Title: Si:dkey-261h17.1 (si:dkey-261h17.1), Danio rerio

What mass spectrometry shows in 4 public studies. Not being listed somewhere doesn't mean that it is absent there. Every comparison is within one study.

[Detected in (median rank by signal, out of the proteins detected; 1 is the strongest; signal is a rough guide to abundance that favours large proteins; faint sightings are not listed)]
- eye [rank 1400 of 2700 (1 study)]
- atrium [rank 2100 of 5300 (1 study)]
- ventricle [rank 2300 of 5000 (1 study)]
- larval trunk [rank 2500 of 5700 (1 study)]
- embryo [rank 4900 of 7700 (1 study)]